Rpl32 Large ribosomal subunit protein eL32, Mus musculus (entries 1 to 251 of 502)

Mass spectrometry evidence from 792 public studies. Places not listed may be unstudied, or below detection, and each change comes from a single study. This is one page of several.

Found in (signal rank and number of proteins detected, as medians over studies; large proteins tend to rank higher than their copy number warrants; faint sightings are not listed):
- intestinal crypts  rank 29 of 4100 (1 study)
- RIL-175 cells  rank 25 of 1900 (1 study)
- pluripotent stem cells  rank 80 of 7000 (1 study)
- small cell lung cancer cells  rank 75 of 5700 (1 study)
- IMG microglial cells  rank 88 of 7700 (2 studies, 70 to 110)
- lung adenocarcinoma cells  rank 76 of 5500 (1 study)
- Paneth cells (Mus musculus with Salmonella enterica)  rank 85 of 4600 (1 study)
- CGR8 cells  rank 100 of 6000 (1 study)
- hematopoietic progenitor cells  rank 110 of 6600 (1 study)
- Paneth cells  rank 110 of 4600 (1 study)
- cancer-associated fibroblasts  rank 130 of 5500 (1 study)
- posterior presomitic mesoderm  rank 150 of 7400 (1 study)
- primary myoblasts  rank 140 of 5000 (2 studies, 95 to 180)
- anterior presomitic mesoderm  rank 180 of 7500 (1 study)
- calvarial osteoblasts  rank 150 of 4800 (1 study)
- somites  rank 190 of 7500 (1 study)
- GT1-7 cells  rank 140 of 3700 (1 study)
- kidney medullary cells  rank 160 of 4200 (1 study)
- T cells  rank 200 of 6100 (3 studies, 82 to 550)
- BMA3.1A7 cells  rank 200 of 5500 (1 study)
- MEF cells  rank 200 of 5100 (1 study)
- Pfa1 embryonic fibroblasts  rank 120 of 1900 (1 study)
- Th2 cells  rank 240 of 7200 (2 studies, 200 to 280)
- embryonic stem cells  rank 200 of 5000 (25 studies, middle half 170 to 380)
- BV-2 cells  rank 230 of 6000 (5 studies, 120 to 260)
- CD8+ T cells  rank 240 of 6500 (15 studies, middle half 150 to 400)
- AML12 cells  rank 190 of 4100 (3 studies, 160 to 390)
- activated splenocytes  rank 220 of 5000 (1 study)
- head  rank 230 of 5800 (1 study)
- Hepa 1-6 cells  rank 240 of 6100 (2 studies, 210 to 270)
- neuroblastoma tumor  rank 280 of 8200 (2 studies, 180 to 390)
- leukemia stem cells  rank 250 of 6100 (2 studies, 150 to 360)
- RAW264.7 cells  rank 230 of 5100 (4 studies, 200 to 740)
- primary neurons  rank 320 of 9200 (1 study)
- EpH4 cells  rank 150 of 1800 (1 study)
- Neuro-2a cells  rank 250 of 5200 (4 studies, 140 to 1300)
- C2C12 cells  rank 270 of 6100 (2 studies, 250 to 300)
- LM3 cells  rank 270 of 5800 (1 study)
- blood progenitor cells  rank 330 of 8300 (1 study)
- paw skin  rank 310 of 6900 (2 studies, 280 to 330)
- lung tumor  rank 280 of 5500 (1 study)
- intestinal epithelial cells  rank 320 of 7300 (1 study)
- lineage-negative bone marrow cells  rank 240 of 4000 (1 study)
- immortalized bone marrow-derived macrophages  rank 250 of 4400 (5 studies, 51 to 640)
- pancreatic cancer cells  rank 320 of 7100 (1 study)
- peritoneal exudate cells  rank 260 of 4700 (1 study)
- mIMCD-3 cells  rank 280 of 5100 (2 studies, 230 to 330)
- lymph node T cells  rank 330 of 7000 (1 study)
- liver-recruited macrophages  rank 270 of 4600 (1 study)
- Hoxb8-derived macrophages  rank 290 of 5100 (2 studies, 260 to 330)
- thymus  rank 370 of 7800 (3 studies, 320 to 380)
- embryonic fibroblasts  rank 290 of 4800 (26 studies, middle half 180 to 400)
- cardiac outflow tract  rank 340 of 6200 (1 study)
- peritoneal macrophages  rank 350 of 6800 (1 study)
- cultured microglia  rank 360 of 7000 (1 study)
- cytotoxic T cells  rank 350 of 6600 (5 studies, 200 to 560)
- Y1 cells  rank 250 of 3400 (1 study)
- spleen  rank 340 of 6100 (13 studies, middle half 260 to 840)
- stomach  rank 390 of 7700 (3 studies, 300 to 1200)
- neural stem cells  rank 280 of 4000 (3 studies, 170 to 300)
- hepatoma cells  rank 420 of 8600 (1 study)
- bone marrow inflammatory monocytes  rank 370 of 6700 (1 study)
- activated B cells  rank 410 of 7800 (2 studies, 260 to 560)
- J774A.1 cells  rank 270 of 3200 (2 studies, 250 to 280)
- spinal cord neural stem cells  rank 350 of 5400 (1 study)
- bone marrow monocytes  rank 310 of 4100 (1 study)
- submandibular gland  rank 300 of 3900 (1 study)
- NIH-3T3 cells  rank 320 of 4300 (9 studies, middle half 290 to 550)
- LLC cells  rank 370 of 5500 (1 study)
- CLU177 cells  rank 320 of 4100 (1 study)
- pancreas  rank 260 of 2700 (5 studies, 150 to 1200)
- γδT17 cells  rank 400 of 6100 (1 study)
- fetal liver HSPCs  rank 320 of 3800 (1 study)
- gastruloids  rank 370 of 5000 (1 study)
- Hoxb8 progenitor cells  rank 370 of 4800 (1 study)
- reprogrammed hepatocytes  rank 330 of 3800 (1 study)
- pancreatic cancer organoids  rank 380 of 5100 (1 study)
- colon (Mus musculus with Citrobacter rodentium)  rank 370 of 4700 (1 study)
- preosteoclasts  rank 410 of 5600 (1 study)
- ileum  rank 430 of 6100 (1 study)
- lung tumor-derived cells  rank 230 of 1800 (1 study)
- marginal zone B cells  rank 390 of 4900 (1 study)
- splenic marginal zone B cells  rank 390 of 4900 (1 study)
- pre-B cells  rank 310 of 3000 (2 studies, 190 to 430)
- preCFU-E bone marrow progenitors  rank 380 of 4400 (1 study)
- MPC3 cells  rank 290 of 2500 (1 study)
- prostate  rank 320 of 3100 (2 studies)
- gonadal white adipocytes  rank 510 of 7600 (1 study)
- bone marrow-derived macrophages (Mus musculus with Mycobacterium avium)  rank 280 of 2100 (1 study)
- AML cells  rank 460 of 5600 (1 study)
- Ba/F3 cells  rank 430 of 4900 (3 studies, 360 to 450)
- CD4+ T cells  rank 480 of 6100 (9 studies, middle half 250 to 670)
- mammary tumor cells  rank 330 of 2800 (2 studies, 240 to 420)
- E0771 cells  rank 490 of 6000 (1 study)
- neocortex  rank 450 of 5100 (1 study)
- skin  rank 320 of 2600 (4 studies, 190 to 700)
- RAW264.7 cells (Mus musculus with Streptococcus suis)  rank 340 of 2800 (1 study)
- hippocampal neurons  rank 540 of 7300 (2 studies, 260 to 830)
- bEnd.3 cells  rank 470 of 5300 (2 studies, 430 to 520)
- bone marrow-derived dendritic cells  rank 350 of 2900 (2 studies, 230 to 480)
- ovary  rank 560 of 6900 (2 studies, 460 to 650)
- jejunum  rank 460 of 4500 (4 studies, 76 to 630)
- spinal cord stem cell cultures  rank 480 of 4900 (1 study)
- N9 microglia  rank 540 of 6300 (1 study)
- small intestine  rank 570 of 6900 (1 study)
- natural killer cells  rank 470 of 4600 (2 studies, 97 to 830)
- iKras PDAC cells  rank 500 of 5100 (1 study)
- intestinal organoids  rank 470 of 4600 (3 studies, 370 to 630)
- retinal progenitor cells  rank 490 of 4700 (1 study)
- bone marrow  rank 370 of 2600 (5 studies, 180 to 1400)
- spleen T cells  rank 420 of 3300 (1 study)
- small intestine epithelium  rank 480 of 4200 (2 studies, 440 to 520)
- Purkinje cells  rank 380 of 2600 (1 study)
- lens  rank 410 of 3100 (2 studies, 390 to 440)
- osteoclasts  rank 440 of 3400 (1 study)
- distal colon  rank 580 of 6000 (1 study)
- ML-1 cells  rank 630 of 7000 (1 study)
- oocytes and preimplantation embryos  rank 390 of 2600 (1 study)
- oocytes  rank 460 of 3600 (5 studies, 350 to 1600)
- fibroblasts  rank 610 of 6400 (2 studies, 490 to 740)
- T-cell blasts  rank 500 of 4100 (1 study)
- C2C12 myotubes  rank 480 of 3800 (3 studies, 110 to 1100)
- mast cells  rank 630 of 6600 (1 study)
- spinal cord macrophages  rank 720 of 8400 (1 study)
- pancreatic beta cells  rank 410 of 2700 (2 studies, 280 to 540)
- Pfa1 cells  rank 510 of 4100 (1 study)
- spermatogonia  rank 620 of 5900 (2 studies, 360 to 880)
- MIN6 cells  rank 610 of 5600 (2 studies, 460 to 760)
- colonic mucus  rank 320 of 1500 (1 study)
- KP-1 cells  rank 490 of 3600 (1 study)
- reticulocytes  rank 370 of 2000 (1 study)
- peritoneal mast cells  rank 560 of 4700 (1 study)
- NCU10K cells  rank 490 of 3600 (1 study)
- splenic red pulp macrophages  rank 660 of 6400 (1 study)
- proximal colon  rank 640 of 5900 (1 study)
- B16-F10 cells  rank 710 of 7400 (1 study)
- immortalized macrophages  rank 490 of 3400 (2 studies, 120 to 850)
- back skin  rank 500 of 3600 (1 study)
- mini-oocytes  rank 670 of 6000 (1 study)
- NSC-34 cells  rank 680 of 6300 (1 study)
- preMegE bone marrow progenitors  rank 560 of 4200 (1 study)
- muscle satellite cells  rank 450 of 2700 (1 study)
- naive CD8+ T cells  rank 600 of 4700 (2 studies, 400 to 790)
- embryo head  rank 750 of 7400 (1 study)
- bone marrow-derived dendritic cells (Mus musculus with Murine coronavirus)  rank 450 of 2600 (1 study)
- cardiomyocytes  rank 670 of 5800 (2 studies, 580 to 770)
- bone marrow-derived macrophages  rank 590 of 4300 (12 studies, middle half 400 to 710)
- blastocyst  rank 500 of 3100 (4 studies, 360 to 580)
- pancreatic islets  rank 680 of 5700 (6 studies, 190 to 910)
- splenic CD4+ T cells  rank 370 of 1700 (1 study)
- B16 cells  rank 690 of 5600 (1 study)
- glomerular endothelial cells  rank 580 of 4000 (1 study)
- gastric epithelial cells  rank 610 of 4400 (1 study)
- macrophages  rank 690 of 5500 (2 studies, 130 to 1200)
- liver  rank 650 of 4800 (91 studies, middle half 490 to 1000)
- MutuDC cells  rank 770 of 6400 (1 study)
- cortical neurons  rank 690 of 5200 (8 studies, middle half 590 to 1500)
- cecum  rank 630 of 4200 (1 study)
- neural progenitor cells  rank 470 of 2400 (3 studies, 350 to 640)
- J774A.1 cells (Mus musculus with Mycobacterium smegmatis)  rank 200 of 430 (1 study)
- LSK hematopoietic stem and progenitor cells  rank 380 of 1500 (1 study)
- colon  rank 570 of 3400 (11 studies, middle half 420 to 850)
- cecal submucosal edema  rank 440 of 2100 (1 study)
- Th17 cells  rank 670 of 4600 (2 studies, 580 to 760)
- 3T3-L1 adipocytes  rank 540 of 3000 (1 study)
- kidney (Mus musculus with Mouse kidney parvovirus)  rank 450 of 2100 (1 study)
- MC3T3 cells  rank 220 of 480 (1 study)
- glomerulus  rank 730 of 5100 (4 studies, 220 to 3400)
- dorsal root ganglion  rank 900 of 7900 (3 studies, 830 to 980)
- mesangial cells  rank 600 of 3500 (1 study)
- pericytes  rank 720 of 5000 (1 study)
- epididymal white adipose tissue  rank 710 of 4800 (5 studies, 280 to 1300)
- thoracic aorta  rank 910 of 7900 (1 study)
- B cells  rank 810 of 6000 (3 studies, 480 to 1400)
- round spermatids  rank 830 of 6100 (2 studies, 290 to 1400)
- sublingual gland  rank 660 of 3900 (1 study)
- brain endothelial cells  rank 700 of 4300 (5 studies, 460 to 3000)
- cerebellum  rank 800 of 5500 (9 studies, middle half 700 to 1500)
- cortical astrocytes  rank 910 of 6500 (1 study)
- kidney  rank 800 of 5100 (25 studies, middle half 570 to 1200)
- Renca cells  rank 340 of 920 (1 study)
- forepaw  rank 680 of 3500 (1 study)
- blood basophils  rank 700 of 3700 (1 study)
- large intestine  rank 1000 of 7300 (1 study)
- pancreatic epithelial cells  rank 870 of 5400 (1 study)
- back skin dermis  rank 520 of 1900 (1 study)
- ear dermis  rank 540 of 2000 (1 study)
- intestine  rank 950 of 6000 (4 studies, 160 to 1100)
- bone marrow pro/pre-B cells  rank 790 of 4200 (1 study)
- tail tendon  rank 600 of 2300 (1 study)
- naive CD4+ T cells  rank 770 of 3800 (2 studies, 300 to 1200)
- alveolar type 2 cells  rank 760 of 3700 (1 study)
- lens fiber cells  rank 600 of 2300 (1 study)
- muscle  rank 740 of 3500 (3 studies, 470 to 1800)
- tenocytes  rank 990 of 6200 (1 study)
- TtT/GF cells  rank 560 of 2000 (1 study)
- motor cortex  rank 580 of 2100 (1 study)
- neural retina  rank 1000 of 6200 (2 studies, 990 to 1000)
- spleen B cells  rank 990 of 5900 (2 studies, 920 to 1100)
- forebrain excitatory neurons  rank 890 of 4700 (1 study)
- hematopoietic stem cells  rank 510 of 1500 (3 studies, 370 to 830)
- testis  rank 1000 of 5900 (7 studies, 240 to 1500)
- C2C12 myoblasts  rank 540 of 1700 (1 study)
- cardiac endothelial cells  rank 620 of 2100 (1 study)
- skin fibroblasts  rank 990 of 5400 (1 study)
- bone marrow neutrophils  rank 830 of 3700 (4 studies, 530 to 1400)
- cultured hippocampal neurons  rank 900 of 4400 (1 study)
- cortical GFP-negative cells  rank 860 of 3900 (2 studies, 410 to 1300)
- cortical projection neurons  rank 520 of 1400 (1 study)
- left ventricle  rank 970 of 4800 (5 studies, 550 to 2000)
- KPK cells  rank 850 of 3700 (1 study)
- lung  rank 1000 of 5400 (20 studies, middle half 610 to 1800)
- spinal cord  rank 810 of 3300 (5 studies, 740 to 2300)
- extensor digitorum longus muscle  rank 840 of 3400 (2 studies, 730 to 950)
- soleus muscle  rank 980 of 4500 (6 studies, 720 to 2700)
- spermatocytes  rank 1200 of 7000 (1 study)
- brown adipose tissue  rank 1000 of 4600 (9 studies, middle half 660 to 1200)
- cortico-hippocampal neurons  rank 930 of 3800 (1 study)
- monocytic MDSCs  rank 660 of 1900 (1 study)
- liver sinusoidal endothelial cells  rank 1200 of 6500 (1 study)
- skeletal muscle  rank 870 of 3200 (15 studies, middle half 510 to 1500)
- left atrium  rank 1100 of 5300 (2 studies, 720 to 1500)
- aorta  rank 1000 of 4400 (3 studies, 590 to 2200)
- adipose tissue  rank 1200 of 6500 (1 study)
- right ventricle  rank 1100 of 4800 (4 studies, 720 to 1900)
- full-grown oocytes  rank 960 of 3800 (2 studies, 660 to 1300)
- embryonic cerebral cortex  rank 1200 of 6200 (2 studies, 300 to 2200)
- sperm  rank 1000 of 4200 (3 studies, 950 to 1700)
- embryo  rank 1200 of 5400 (2 studies, 200 to 2100)
- heart left ventricle  rank 950 of 3500 (6 studies, 270 to 2900)
- hepatocytes  rank 1200 of 5300 (4 studies, 480 to 2500)
- microglia  rank 1200 of 5600 (10 studies, middle half 570 to 2400)
- muscle stem cells  rank 1300 of 5900 (2 studies, 130 to 2400)
- heart  rank 1100 of 4100 (25 studies, middle half 740 to 1800)
- urine  rank 750 of 2000 (1 study)
- colon epithelial cells  rank 1200 of 4700 (5 studies, 700 to 1300)
- colon epithelium (Mus musculus with Citrobacter rodentium)  rank 1400 of 6300 (1 study)
- lymph node fibroblastic reticular cells  rank 900 of 2800 (1 study)
- cortical thymic epithelial cells  rank 940 of 2900 (1 study)
- Hoxb8-derived neutrophils  rank 1100 of 3900 (1 study)
- tibialis anterior muscle  rank 770 of 2000 (3 studies, 410 to 1100)
- retina  rank 1200 of 4500 (11 studies, middle half 980 to 1300)
- kidney glomerulus  rank 1700 of 8800 (1 study)
- pulmonary artery smooth muscle cells  rank 830 of 2200 (1 study)
- thalamus  rank 1700 of 8800 (1 study)
- superior mesenteric artery  rank 880 of 2400 (1 study)
- lung fibroblasts  rank 1500 of 7100 (1 study)
- primary hepatocytes  rank 1300 of 4900 (2 studies, 620 to 1900)
- right atrium  rank 1300 of 5500 (2 studies, 820 to 1800)
- alveolar macrophages  rank 1100 of 4000 (1 study)
- medial prefrontal cortex  rank 880 of 2400 (1 study)